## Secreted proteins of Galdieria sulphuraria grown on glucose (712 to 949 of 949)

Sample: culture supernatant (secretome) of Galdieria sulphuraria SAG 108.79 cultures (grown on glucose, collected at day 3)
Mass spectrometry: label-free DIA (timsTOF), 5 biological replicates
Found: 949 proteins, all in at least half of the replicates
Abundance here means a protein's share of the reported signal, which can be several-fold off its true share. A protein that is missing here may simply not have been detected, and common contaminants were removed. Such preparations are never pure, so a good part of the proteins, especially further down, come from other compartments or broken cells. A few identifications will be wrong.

Gasu_53260 (DnaJ homolog subfamily C member 6) [M2VV66]: 65 ppm; psaA (Photosystem I P700 chlorophyll a apoprotein A1) [E3UIU0]: 65 ppm; Gasu_02450 (Uncharacterized protein) [M2W9B8]: 65 ppm; Gasu_21800 (6-phosphofructokinase isoform 1) [M2XK48]: 65 ppm; Gasu_02480 (Metal ion binding protein) [M2X7H1]: 65 ppm; atp6 (ATP synthase subunit a) [A0A075W0A6]: 64 ppm; Gasu_12700 (Probable ATP-dependent transporter ycf16) [M2X541]: 64 ppm; Gasu_19800 (Ubiquitin-conjugating enzyme E2) [M2W4S3]: 64 ppm; Gasu_15920 (Signal recognition particle 54 kDa protein) [M2Y539]: 63 ppm; Gasu_09810 (Uncharacterized protein) [M2X607]: 63 ppm; Gasu_49600 (Citrate synthase) [M2VW91]: 63 ppm; Gasu_57830 (MFS transporter, SP family, sugar:H+ symporter) [M2XSZ4]: 63 ppm; Gasu_26370 (phosphoenolpyruvate carboxylase) [M2XIX2]: 63 ppm; Gasu_49700 (50S ribosomal protein L2, chloroplastic) [M2XC82]: 63 ppm; Gasu_44860 (Glycerol-3-phosphate dehydrogenase) [M2XDD9]: 63 ppm; Gasu_31400 (MFS transporter, SP family, sugar:H+ symporter) [M2W1G1]: 63 ppm; Gasu_54320 (Replication factor A1) [M2VUV4]: 62 ppm; Gasu_46580 (protein disulfide-isomerase) [M2VX75]: 62 ppm; Gasu_32930 (Synaptobrevin homolog YKT6) [M2WYZ3]: 62 ppm; Gasu_06220 (RNA-binding protein, putative) [M2XPS1]: 62 ppm; Gasu_52100 (AP180 N-terminal homology (ANTH) domain-containing protein) [M2XUZ4]: 62 ppm; Gasu_53650 (Alpha-1,4 glucan phosphorylase) [M2VUZ3]: 61 ppm; Gasu_56930 (3-oxoacyl-[acyl-carrier-protein] reductase) [M2VU11]: 61 ppm; Gasu_34840 (Formamidase) [M2XZL8]: 61 ppm; Gasu_54910 (Nicotinate phosphoribosyltransferase) [M2WSS7]: 61 ppm; Gasu_48600 (Periplasmic alpha-amylase-like protein) [M2XVV7]: 60 ppm; Gasu_19250 (Kinesin-like protein) [M2Y3Z1]: 60 ppm; Gasu_37270 (Eukaryotic translation initiation factor 2A) [M2XFQ3]: 60 ppm.
Gasu_07290 (Histidine--tRNA ligase, cytoplasmic) [M2XP79]: 60 ppm; Gasu_33450 (U6 snRNA-associated Sm-like protein LSm7) [M2XZX7]: 59 ppm; Gasu_50740 (DnaJ homolog subfamily C member 19) [M2XUP5]: 59 ppm; Gasu_03620 (ADP-ribosylation factor isoform 2) [M2XQS6]: 59 ppm; Gasu_25120 (X-Pro dipeptidase) [M2Y2U0]: 59 ppm; Gasu_38670 (cystathionine gamma-lyase) [M2XYS6]: 58 ppm; Gasu_00520 (Oxidoreductase family protein) [M2XR03]: 58 ppm; Gasu_20120 (Cell division protein FtsZ) [M2Y4A3]: 58 ppm; Gasu_58830 (DNA replication licensing factor MCM5) [M2XST7]: 58 ppm; Gasu_04800 (Inosine triphosphate pyrophosphatase) [M2XQ98]: 58 ppm; Gasu_39320 (AAA-type ATPase) [M2XYK5]: 58 ppm; Gasu_09920 (ubiquitinyl hydrolase 1) [M2XP32]: 57 ppm; Gasu_52740 (Peroxisomal fatty acid beta-oxidation multifunctional protein) [M2XB90]: 57 ppm; Gasu_34050 (4-alpha-glucanotransferase) [M2XZZ2]: 57 ppm; Gasu_30020 (Uncharacterized protein) [M2Y0V7]: 57 ppm; Gasu_56710 (5'-AMP-activated protein kinase, regulatory beta subunit) [M2X9V9]: 56 ppm; Gasu_02530 (glutamate-1-semialdehyde 2,1-aminomutase) [M2W9C5]: 56 ppm; Gasu_50210 (Zinc finger (CCCH-type) family protein) [M2XC07]: 56 ppm; Gasu_04080 (Transducin family protein / WD-40 repeat family protein) [M2Y8C5]: 56 ppm; Gasu_20110 (Succinate dehydrogenase [ubiquinone] iron-sulfur subunit, mitochondrial) [M2XKW6]: 55 ppm; Gasu_35120 (E2 ubiquitin-conjugating enzyme) [M2XZQ0]: 55 ppm; Gasu_24580 (Transaldolase) [M2Y2Z5]: 55 ppm; Gasu_24220 (Zn-dependent peptidase) [M2XJH9]: 55 ppm; Gasu_03050 (Bifunctional acetyl-CoA carboxylase/biotin carboxylase) [M2X7M8]: 54 ppm; Gasu_45460 (Tryptophan--tRNA ligase, cytoplasmic) [M2XD56]: 54 ppm; Gasu_03270 (Alanine transaminase) [M2X7P2]: 54 ppm; Gasu_28000 (26S proteasome regulatory subunit N2) [M2Y1J8]: 54 ppm; Gasu_08900 (Probable ATP-dependent transporter ycf16) [M2XNR3]: 54 ppm.
Gasu_29370 (aspartate--tRNA ligase) [M2W205]: 54 ppm; Gasu_38160 (Uncharacterized protein) [M2XFI0]: 53 ppm; Gasu_45870 (Ubiquinone/menaquinone biosynthesis methyltransferase) [M2WVC5]: 53 ppm; Gasu_54730 (Bifunctional aspartyl-tRNA(Asn) / glutamyl-tRNA (Gln) amidotransferase subunit A) [M2WSR3]: 53 ppm; Gasu_20090 (transketolase) [M2X319]: 53 ppm; Gasu_31930 (Uncharacterized protein) [M2Y0N1]: 52 ppm; Gasu_03350 (MFS transporter, PHS family, inorganic phosphate transporter) [M2Y904]: 52 ppm; Gasu_03700 (ATP-dependent Clp protease ATP-binding subunit ClpB) [M2XQT7]: 52 ppm; Gasu_01320 (Bleomycin hydrolase) [M2X883]: 52 ppm; Gasu_46410 (cyclin-dependent kinase) [M2XW03]: 52 ppm; Gasu_49650 (Peroxisomal membrane protein PEX14) [M2XC77]: 52 ppm; Gasu_27920 (Proteasome subunit alpha type) [M2X0D5]: 52 ppm; Gasu_55030 (Serine-type peptidase (DEGP1)) [M2XTG2]: 51 ppm; Gasu_02320 (Prohibitin) [M2XRM2]: 51 ppm; Gasu_15760 (3-hydroxyisobutyrate dehydrogenase) [M2X3S0]: 51 ppm; psaB (Photosystem I P700 chlorophyll a apoprotein A2) [E3UIU1]: 51 ppm; Gasu_29260 (Molecular chaperone DnaJ) [M2X049]: 51 ppm; Gasu_32390 (glutamine--tRNA ligase) [M2Y0I3]: 51 ppm; Gasu_38850 (V-type H+-transporting ATPase subunit b) [M2XFA0]: 51 ppm; Gasu_07100 (20 kDa chaperonin, chloroplastic) [M2X640]: 51 ppm; Gasu_14490 (F-ATPase gamma subunit) [M2XLY3]: 50 ppm; Gasu_31990 (tyrosine--tRNA ligase) [M2WZ79]: 50 ppm; Gasu_17750 (Mitochondrial carrier) [M2Y582]: 50 ppm; Gasu_32330 (Large ribosomal subunit protein uL22c) [M2XH66]: 50 ppm; Gasu_36420 (Amino acid transporter, AAAP family) [M2XZ35]: 50 ppm; Gasu_05950 (Probable ATP-dependent transporter ycf16) [M2XPP1]: 50 ppm; Gasu_10960 (Alpha,alpha-trehalose-phosphate synthase (UDP-forming) isoform 1) [M2Y6Q1]: 49 ppm; Gasu_29390 (Ubiquitin carboxyl-terminal hydrolase) [M2X063]: 49 ppm.
Gasu_37970 (Acetyl coenzyme A-transferase) [M2XYM3]: 49 ppm; Gasu_36010 (Propionyl-CoA carboxylase alpha chain) [M2XG64]: 49 ppm; Gasu_27200 (glutathione transferase) [M2X0R2]: 49 ppm; Gasu_12380 (Pyrroline-5-carboxylate reductase) [M2W6Y0]: 49 ppm; rpl2 (Large ribosomal subunit protein uL2m) [A0A075W3G9]: 49 ppm; Gasu_45440 (Bifunctional 6-phosphofructo-2-kinase / fructose-2,6-bisphosphatase) [M2XWT8]: 49 ppm; Gasu_57120 (Uncharacterized protein) [M2XSQ9]: 48 ppm; Gasu_20550 (Transmembrane 9 superfamily member) [M2Y3P3]: 48 ppm; Gasu_60110 (Thylakoid protein) [M2WRB2]: 47 ppm; Gasu_16600 (GTP-binding protein, putative) [M2XLV0]: 47 ppm; Gasu_55870 (Trehalose 6-phosphate phosphatase) [M2WSG4]: 46 ppm; Gasu_26410 (NADH dehydrogenase (Ubiquinone) 1 alpha subcomplex 9) [M2W2Y5]: 46 ppm; Gasu_11420 (inositol-3-phosphate synthase) [M2XNK1]: 46 ppm; Gasu_22700 (PHD finger-like domain-containing protein 5A) [M2XJS6]: 46 ppm; Gasu_38230 (Guanine nucleotide exchange family protein) [M2XYX3]: 46 ppm; Gasu_11600 (STAM-binding protein isoform 2) [M2W6R5]: 46 ppm; Gasu_49350 (Small GTP-binding protein of Ras family) [M2XVP6]: 45 ppm; Gasu_27340 (5-oxoprolinase (ATP-hydrolysing)) [M2X0S4]: 45 ppm; Gasu_39050 (Leucyl aminopeptidase) [M2XYG9]: 45 ppm; Gasu_11310 (PfkB-type carbohydrate kinase family protein) [M2W7G2]: 45 ppm; Gasu_13240 (Molecular chaperone DnaJ) [M2Y691]: 45 ppm; Gasu_45050 (Lysine--tRNA ligase) [M2WVK3]: 45 ppm; Gasu_49330 (Translation initiation factor eIF-5) [M2XC50]: 45 ppm; Gasu_29340 (Trehalase) [M2Y1B1]: 45 ppm; Gasu_10790 (Protein transporter) [M2X5D2]: 44 ppm; rps4 (Ribosomal protein S4) [A0A075W2L8]: 44 ppm; Gasu_40370 (Small ribosomal subunit protein uS3c) [M2XET2]: 44 ppm; Gasu_48120 (2-isopropylmalate synthase) [M2XVI5]: 44 ppm.
Gasu_38840 (V-type H+-transporting ATPase subunit b) [M2VZB9]: 44 ppm; Gasu_44690 (Coatomer (COPI) alpha subunit) [M2XWH3]: 44 ppm; Gasu_47880 (Molecular chaperone HtpG) [M2XVF6]: 44 ppm; Gasu_22940 (Ring finger protein) [M2XJU9]: 43 ppm; Gasu_14760 (Translation initiation factor eIF-3 subunit 3 isoform 1) [M2Y5J4]: 43 ppm; Gasu_46210 (Leucyl aminopeptidase) [M2VX19]: 43 ppm; Gasu_48610 (cyclin-dependent kinase) [M2VWE5]: 43 ppm; Gasu_22270 (Eukaryotic translation initiation factor 3 subunit C) [M2XK90]: 43 ppm; Gasu_59170 (14-3-3 protein-like protein) [M2XRZ6]: 42 ppm; Gasu_34040 (3-isopropylmalate dehydrogenase) [M2XGK9]: 42 ppm; Gasu_52270 (Vesicle-fusing ATPase) [M2XV14]: 42 ppm; Gasu_15580 (Translation initiation factor eIF2B subunit alpha) [M2Y644]: 42 ppm; Gasu_48290 (Bifunctional lysine-ketoglutarate reductase / saccharopine dehyrdogenase) [M2XVK7]: 41 ppm; Gasu_10920 (isoamylase) [M2Y6P6]: 41 ppm; Gasu_02730 (Protein phosphatase 2 (Formerly 2A), regulatory subunit A) [M2Y8U8]: 41 ppm; Gasu_60070 (Fatty acid hydroxylase) [M2VT47]: 40 ppm; Gasu_03470 (Alanine--tRNA ligase) [M2XQR4]: 40 ppm; Gasu_04390 (3-isopropylmalate dehydratase large subunit) [M2W921]: 40 ppm; Gasu_07720 (Phospholipid-transporting ATPase) [M2W841]: 40 ppm; Gasu_25370 (Serine/threonine-protein phosphatase 4 regulatory subunit 3-like central domain-containing protein) [M2W386]: 40 ppm; Gasu_09420 (Mitochondrial import inner membrane translocase subunit TIM50) [M2W7T1]: 40 ppm; Gasu_35530 (SUMO-conjugating enzyme UBC9) [M2XZH8]: 39 ppm; Gasu_17510 (1-phosphatidylinositol 4-kinase) [M2Y556]: 39 ppm; Gasu_18880 (PUA domain protein) [M2X3B4]: 39 ppm; Gasu_46890 (Mitochondrial carrier, oxoglutarate:malate antiporter) [M2XW83]: 39 ppm; Gasu_22050 (Probable enoyl-CoA hydratase, mitochondrial) [M2Y3H7]: 39 ppm; Gasu_50910 (Uncharacterized protein) [M2XBV9]: 39 ppm; Gasu_47040 (Uncharacterized protein) [M2WUS8]: 38 ppm.
psbB (Photosystem II CP47 reaction center protein) [D4NY66]: 38 ppm; Gasu_51250 (26S proteasome regulatory subunit N5) [M2XBJ4]: 38 ppm; Gasu_53890 (methylcrotonoyl-CoA carboxylase) [M2WT32]: 38 ppm; Gasu_17530 (Uncharacterized protein) [M2W5D5]: 38 ppm; Gasu_50630 (Acetyltransferase) [M2XBS9]: 38 ppm; Gasu_55600 (Coatomer subunit beta') [M2WSP4]: 37 ppm; Gasu_28830 (UDP-glucose/GDP-mannose dehydrogenase isoform 1) [M2Y157]: 37 ppm; Gasu_23780 (NADH dehydrogenase [ubiquinone] 1 alpha subcomplex subunit 12) [M2Y2Q1]: 37 ppm; Gasu_60370 (Glycosyl transferase, group 1) [M2VT17]: 37 ppm; Gasu_15820 (non-specific serine/threonine protein kinase) [M2Y529]: 37 ppm; Gasu_54520 (Large ribosomal subunit protein uL24c) [M2VUW9]: 37 ppm; Gasu_05780 (Long-chain acyl-CoA synthetase) [M2Y8J1]: 37 ppm; Gasu_18450 (Eukaryotic translation initiation factor 3 subunit I) [M2Y4Q4]: 36 ppm; Gasu_29220 (Flap endonuclease 1) [M2W1Z1]: 36 ppm; Gasu_00660 (RuvB-like helicase) [M2Y9D3]: 36 ppm; Gasu_22240 (Exocyst complex component Sec6) [M2Y402]: 36 ppm; Gasu_38250 (isoleucine--tRNA ligase) [M2VZK8]: 36 ppm; Gasu_01610 (fructokinase) [M2XRD8]: 36 ppm; Gasu_08590 (Arsenite-translocating ATPase, ArsA family) [M2XPH9]: 35 ppm; Gasu_58410 (RuvB-like helicase) [M2VTI9]: 35 ppm; argB (Acetylglutamate kinase) [M2WWU9]: 35 ppm; Gasu_05220 (Prefoldin alpha subunit) [M2XQE2]: 35 ppm; Gasu_10030 (Glutathione reductase) [M2Y7C5]: 34 ppm; Gasu_43340 (PfkB-type carbohydrate kinase family protein) [M2XX11]: 34 ppm; Gasu_46470 (Exocyst complex component Sec3 PIP2-binding N-terminal domain-containing protein) [M2WV32]: 34 ppm; Gasu_51390 (Phosphomethylpyrimidine kinase) [M2XBL3]: 34 ppm; Gasu_00110 (Ubiquitin carboxyl-terminal hydrolase) [M2Y966]: 34 ppm; Gasu_22010 (Methyltransferase FkbM domain-containing protein) [M2Y3X8]: 34 ppm.
Gasu_63510 (deoxyhypusine synthase) [M2VS95]: 34 ppm; Gasu_31020 (Peroxisomal membrane MPV17/PMP22-like protein) [M2WZF2]: 33 ppm; Gasu_28470 (ubiquitinyl hydrolase 1) [M2Y224]: 33 ppm; Gasu_07580 (Sarcosine dimethylglycine methyltransferase) [M2XPA0]: 32 ppm; Gasu_14530 (NADH dehydrogenase (Ubiquinone) flavoprotein 2) [M2XLY6]: 32 ppm; Gasu_15790 (Uncharacterized protein) [M2Y5E0]: 32 ppm; Gasu_52810 (Transcription factor isoform 1) [M2WTF4]: 32 ppm; Gasu_52410 (Polysaccharide deacetylase) [M2XTZ5]: 31 ppm; Gasu_01500 (Vacuolar protein-sorting-associated protein 36) [M2X8A6]: 30 ppm; rpl9 (50S ribosomal protein L9, chloroplastic) [A0A075W7Q5]: 30 ppm; Gasu_29630 (E3 ubiquitin ligase SCF complex SKP1 subunit) [M2W233]: 30 ppm; Gasu_35140 (RNA-binding protein) [M2WYI7]: 30 ppm; Gasu_22390 (Aurora kinase) [M2X1V6]: 30 ppm; Gasu_04790 (Alcohol dehydrogenase (Zinc-containing)) [M2W959]: 29 ppm; Gasu_26450 (Microtubule-associated protein, RP/EB family) [M2X121]: 28 ppm; Gasu_39900 (Serine/threonine-protein phosphatase) [M2VZ62]: 28 ppm; Gasu_26230 (Protein transport protein SEC23) [M2W2W3]: 27 ppm; Gasu_27950 (Deoxyuridine 5'-triphosphate nucleotidohydrolase) [M2Y1J3]: 27 ppm; Gasu_43510 (Mitochondrial peptide methionine sulfoxide reductase) [M2VY06]: 27 ppm; Gasu_32460 (Aldo/keto reductase) [M2WZC1]: 27 ppm; Gasu_21770 (Inositol phosphatase/fructose-16-bisphosphatase) [M2Y3V6]: 27 ppm; Gasu_36940 (Uncharacterized protein) [M2VZN0]: 27 ppm; Gasu_15960 (DRBM domain-containing protein) [M2Y545]: 27 ppm; Gasu_27880 (Protein phosphatase) [M2W265]: 26 ppm; Gasu_27270 (Electron carrier/ oxidoreductase) [M2XIM0]: 26 ppm; EIF6 (Eukaryotic translation initiation factor 6) [M2W1P8]: 26 ppm; Gasu_07730 (Valine--tRNA ligase, mitochondrial) [M2XPB2]: 26 ppm; Gasu_32010 (Serine/threonine-protein phosphatase) [M2XH37]: 26 ppm.
Gasu_07250 (Alpha/beta hydrolase) [M2XP74]: 25 ppm; Gasu_40860 (Serine/threonine-protein phosphatase) [M2WWK5]: 25 ppm; Gasu_32200 (ESCRT-II complex subunit VPS22) [M2W183]: 25 ppm; Gasu_28810 (ADP-ribosylation factor) [M2W1U8]: 25 ppm; Gasu_12770 (Enoyl-CoA hydratase) [M2XN35]: 24 ppm; Gasu_28600 (EF-1-alpha-related GTP-binding protein) [M2X0K2]: 24 ppm; Gasu_57700 (peptidylprolyl isomerase) [M2VTX1]: 24 ppm; Gasu_09130 ((S)-2-hydroxy-acid oxidase) [M2Y7P8]: 24 ppm; Gasu_21520 (Serine hydroxymethyltransferase) [M2Y3D2]: 24 ppm; Gasu_23360 (Uncharacterized protein) [M2Y3P5]: 24 ppm; Gasu_39510 (Aspartate aminotransferase) [M2XYM1]: 24 ppm; Gasu_36000 (Coatomer subunit gamma) [M2W0A1]: 23 ppm; Gasu_56400 (Outer membrane protein (Plastid)) [M2XSV1]: 22 ppm; Gasu_36490 (N-carbamoylputrescine amidase) [M2VZY2]: 22 ppm; Gasu_32590 (Transducin family protein / WD-40 repeat family protein) [M2XGQ4]: 22 ppm; Gasu_50100 (FAD synthase) [M2XVI8]: 22 ppm; Gasu_46300 (ATP-dependent Clp protease adaptor protein ClpS) [M2WV12]: 22 ppm; Gasu_54290 (Prefoldin subunit 3) [M2XAR5]: 22 ppm; Gasu_17650 (Glycine C-acetyltransferase) [M2Y4V5]: 22 ppm; Gasu_01220 (Phosphoribosylaminoimidazole-succinocarboxamide synthase, chloroplastic) [M2YA54]: 21 ppm; Gasu_24120 (Putative glutathione S-transferase isoform 2) [M2W3H6]: 21 ppm; Gasu_21530 (Trafficking protein particle complex subunit) [M2Y3T3]: 21 ppm; Gasu_11110 (Proteasome subunit beta) [M2X5G7]: 20 ppm; Gasu_18050 (Thiamine biosynthesis protein ThiC) [M2Y500]: 20 ppm; Gasu_60360 (U2 small nuclear ribonucleoprotein A) [M2WR75]: 20 ppm; Gasu_40150 (Photosystem II D2 protein) [M2WWU0]: 19 ppm; Gasu_50040 (Uncharacterized protein) [M2XBZ2]: 19 ppm; Gasu_04270 (26S proteasome regulatory subunit N8) [M2Y8F5]: 19 ppm.
Gasu_51790 (Acetyl coenzyme A-transferase) [M2XU55]: 19 ppm; Gasu_34570 (LsmAD domain-containing protein) [M2XZI5]: 18 ppm; Gasu_09610 (Serine/threonine protein kinase) [M2XP04]: 18 ppm; Gasu_05340 (Chromatin target of PRMT1 protein C-terminal domain-containing protein) [M2W9A5]: 18 ppm; Gasu_42540 (Trifunctional protein carbamoyl-phosphate synthase (Glutamine-dependent) / aspartate carbamoyltransferase / dihydroorotase (CAD protein)) [M2XXT9]: 18 ppm; Gasu_00390 (Phospholipid/glycerol acyltransferase family protein) [M2XQZ1]: 18 ppm; Gasu_28520 (CBS domain protein) [M2X0J6]: 16 ppm; Gasu_19810 (Nuclear import protein NPL4-like protein) [M2XKS8]: 16 ppm; Gasu_48950 (WD repeat-containing protein 68) [M2XCE7]: 15 ppm; Gasu_04660 (glutamine--fructose-6-phosphate transaminase (isomerizing)) [M2W947]: 15 ppm; Gasu_43900 (6-phosphogluconolactonase) [M2VXP3]: 14 ppm; Gasu_00250 (DNA topoisomerase 2) [M2Y981]: 13 ppm; Gasu_52790 (Dihydropteroate synthase) [M2XB96]: 13 ppm; Gasu_35970 (Exosome complex component RRP4) [M2XZF0]: 6.1 ppm.